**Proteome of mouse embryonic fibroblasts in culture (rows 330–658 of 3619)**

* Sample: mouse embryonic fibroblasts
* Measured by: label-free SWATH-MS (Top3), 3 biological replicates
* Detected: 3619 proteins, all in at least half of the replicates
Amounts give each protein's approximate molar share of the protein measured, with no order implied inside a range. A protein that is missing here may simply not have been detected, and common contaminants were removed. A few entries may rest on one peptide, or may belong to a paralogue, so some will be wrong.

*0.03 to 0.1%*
Abcf1; Abcf2; Abracl; Acly; Aco1; Acot7; Actr3; Adh5; Adsl; Ahsa1; Aimp1; Ak2; Akr1b1; Aldh2; Anp32b; Anxa7; Ap2b1; Apex1; Api5; Aprt; Arcn1; Arhgap1; Arpc2; Arpc3; Atp1a1; Atp5f1c; Atp5f1d; Atp5me; Atp5mf.
Atp5pb; Atp5pd; Atp5pf; Atp7a; Bcat1; Bub3; Bzw1; Bzw2; Cacybp; Cad; Calu; Cand1; Cap1; Capn2; Capns1; Capza1; Capza2; Capzb; Cavin1; Cavin2; Cbx3; Cbx5; Cdc37; Cdc42; Chchd2; Chdh; Ckap4; Clta; Cnbp.
Cnn2; Copa; Copb1; Copb2; Coro1b; Coro1c; Cox4i1; Cox5a; Cox5b; Cox6b1; Csde1; Csrp1; Ctsb; Ctsd; Cttn; Cyb5b; Dars1; Dazap1; Dbn1; Dctn2; Ddx1; Ddx39a; Ddx6; Dek; Dhfr; Dhx15; Dhx9; Dld; Dlst.
Dnaja1; Dnaja2; Dock7; Dync1h1; Ecpas; Edc4; Eftud2; Ehd1; Ehd2; Eif2s2; Eif2s3x; Eif3a; Eif3d; Eif3e; Eif3f; Eif3h; Eif3i; Eif3l; Eif4g1; Eif4h; Eif5a; Eif6; Elob; Eml4; Enpep; Epb41l2; Erp29; Espn; Etf1.
Etfa; Etfb; Fabp5; Fbl; Fdps; Fen1; Fh; Fkbp3; Fubp1; G6pdx; Galk1; Gart; Get3; Glo1; Gmps; Gnai2; Gpi; Gspt1; Gsto1; Gstp1; H1-1; Hadhb; Hars1; Hdlbp; Hmga1; Hmgb1; Hmgb2; Hnrnpa0; Hprt1.
Hsd17b4; Hspa4l; Hspb1; Hsph1; Hyou1; Ide; Idh2; Idh3a; Ilf2; Impa1; Ipo4; Ipo5; Ipo7; Iqgap1; Itga3; Jpt2; Kpna2; Lamp2; Lasp1; Lman1; Lman2; Lsm3; Macroh2a1; Map4; Mars1; Mcm2; Mcm3; Mcm4; Mcm5.
Mcm6; Mta2; Mthfd1; Mthfd1l; Mvp; Myg1; Myh14; Myo1c; Naa15; Nap1l1; Ndufa4; Ndufb4; Nedd4; Nes; Nnt; Nolc1; Nop56; Nop58; Npc2; Nsfl1c; Nudc; Nup93; Nutf2; Oat; Ola1; Olfml2b; Otub1; Paics; Park7.
Pdap1; Pdcd6ip; Pdha1; Pdhb; Pdlim5; Pgls; Pnp; Por; Prdx3; Prdx4; Prkcsh; Prmt1; Prpf19; Prpf8; Psma2; Psma7; Psmb2; Psmb4; Psmb6; Psmb7; Psmc1; Psmc2; Psmc3; Psmc6; Psmd1; Psmd11; Psmd12; Psmd13; Psmd14.
Psmd2; Psmd3; Psmd4; Psmd5; Psmd8; Psme1; Puf60; Rac1; Rad23b; Raly; Rangap1; Rars1; Rbm39; Rcc2; Rnh1; Rnps1; Rpl10; Rpl29; Rpl37a; Rpl38; Rpl39; Rpn1; Rpn2; Rps15; Rps17; Rps27a; Rps29; Rrbp1; Rrm1.
Rtcb; Ruvbl1; Ruvbl2; S100a11; Samhd1; Sarnp; Sars1; Sdhd; Sec31a; Septin11; Septin2; Septin7; Sf3a1; Sf3b3; Skp1; Snrnp200; Snrnp70; Snrpd1; Snrpe; Sri; Srrm2; Ssb; Ssr1; Ssrp1; Strap; Sub1; Sugt1; Surf4; Taldo1.
Tars1; Tcof1; Tdrd1; Tfrc; Thrap3; Timm13; Tln1; Tmpo; Tomm70; Top1; Tpm2; Tpp2; Tubb4b; Tubb6; Tufm; Txndc12; Txndc17; Txnrd1; Ube2i; Ube2l3; Ube2m; Ugdh; Umps; Unc79; Upf1; Uqcrc1; Uqcrc2; Usp14; Usp5.
Usp9x; Vat1; Vps35; Xpo1; Yars1; Ybx1; Ykt6; Ywhab; Znf207; Zyx.